Rattus norvegicus Hspg2 Heparan sulfate proteoglycan 2

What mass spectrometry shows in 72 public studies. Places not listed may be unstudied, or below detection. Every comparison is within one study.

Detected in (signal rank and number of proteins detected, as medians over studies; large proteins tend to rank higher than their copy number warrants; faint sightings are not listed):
- cardiomyocyte-neuron co-culture: #13 of 2500 (1 study)
- biotube graft: #15 of 1600 (1 study)
- bone marrow mesenchymal stromal cells: #110 of 7300 (1 study)
- glomerulus: #100 of 6200 (1 study)
- neurointermediate lobe of pituitary: #180 of 7400 (2 studies, 140 to 210)
- trigeminal ganglion: #150 of 4800 (1 study)
- colon: #95 of 1800 (1 study)
- RCS cells: #140 of 3400 (1 study)
- urine: #120 of 1900 (1 study)
- cochlea: #130 of 2000 (1 study)
- left ventricle: #280 of 5400 (1 study)
- right ventricle: #280 of 5300 (1 study)
- left atrium: #290 of 5600 (1 study)
- right atrium: #300 of 5700 (1 study)
- skeletal muscle: #240 of 3400 (1 study)
- heart left ventricle: #260 of 3300 (5 studies, 47 to 370)
- heart: #260 of 3200 (10 studies, middle half 170 to 320)
- kidney: #380 of 6200 (4 studies, 330 to 470)
- primitive heart tube: #460 of 7100 (1 study)
- plantaris muscle: #180 of 1100 (1 study)
- prostate: #370 of 3900 (1 study)
- ovary: #290 of 2400 (1 study)
- cardiomyocytes: #390 of 4200 (2 studies, 110 to 670)
- medial amygdala: #530 of 4500 (1 study)
- cardiac fibroblasts: #480 of 2800 (1 study)
- cerebrospinal fluid: #200 of 480 (1 study)
- submandibular gland: #660 of 4700 (1 study)
- periodontal ligament: #280 of 600 (1 study)
- astrocytes: #700 of 3700 (1 study)
- tibialis anterior muscle: #300 of 640 (1 study)
- kidney tubules: #970 of 5900 (1 study)
- heart primordium: #1100 of 7200 (1 study)
- spinal cord: #1100 of 6700 (2 studies, 1000 to 1100)
- testis: #950 of 4400 (2 studies, 830 to 1100)
- R28 cells: #960 of 4200 (1 study)
- lung: #1500 of 7600 (2 studies, 130 to 2800)
- atrial cardiomyocytes: #1100 of 4400 (1 study)
- hippocampus: #1500 of 4400 (5 studies, 980 to 3400)
- medial prefrontal cortex: #1500 of 4500 (1 study)
- liver: #1300 of 3500 (8 studies, middle half 900 to 1400)
- nucleus accumbens: #1800 of 5900 (2 studies, 1400 to 2200)
- cerebral cortex: #1500 of 3900 (1 study)
- brain: #2300 of 3300 (3 studies, 1600 to 2400)
- frontal cortex: #3400 of 6700 (1 study)
- cerebellum molecular layer: #3100 of 5100 (1 study)
- thymus: #2700 of 3800 (1 study)
- cerebellar white matter: #3100 of 4900 (1 study)

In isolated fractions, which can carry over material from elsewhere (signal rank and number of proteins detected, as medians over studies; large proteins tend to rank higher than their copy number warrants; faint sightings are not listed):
- adrenal cortex, extracellular matrix: #4 of 170 (1 study)
- L6 myoblasts, membranes: #95 of 6200 (1 study)
- spleen, extracellular matrix extract: #41 of 480 (1 study)
- cardiomyocytes, membranes and myofilaments: #100 of 1500 (1 study)
- heart, mitochondria: #120 of 790 (1 study)
- right ventricle, mitochondria: #270 of 2500 (1 study)
- juxtamedullary renal cortex, depleted of abundant proteins: #410 of 1500 (1 study)

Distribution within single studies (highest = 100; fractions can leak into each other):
- lung 100, skeletal muscle 70, kidney 60, testis 15
- kidney 100, testis 30, liver 22, brain 22

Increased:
- MCAO with 14 days reperfusion vs sham, in right cerebral cortex of adult rats: 1.7x (n=4)
- 3 days of differentiation vs undifferentiated myoblasts, in membrane-enriched fraction of rat L6 myoblast cell line differentiated into myotubes: 1.6x (n=3)
- 3D spheroid culture vs 2D monolayer culture, in primary cells from DMBA-induced mammary tumours of female Wistar rats, expanded in culture: 2.9x (n=5)

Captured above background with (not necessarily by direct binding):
- PDE3A1-mCherry pull-down vs mCherry alone, in RFP-Trap pull-downs from neonatal rat ventricular myocytes: 5.6x (n=3)

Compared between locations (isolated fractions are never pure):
- kidney vs liver, in Rattus norvegicus: 4.5x higher (n=3)
- tubules vs glomeruli, after ex vivo perifusion, in Rattus norvegicus: 12x lower (n=3)
- lung vs kidney, in Rattus norvegicus: 1.6x higher (n=4)
- testis vs kidney, in Rattus norvegicus: 3.8x lower (n=4)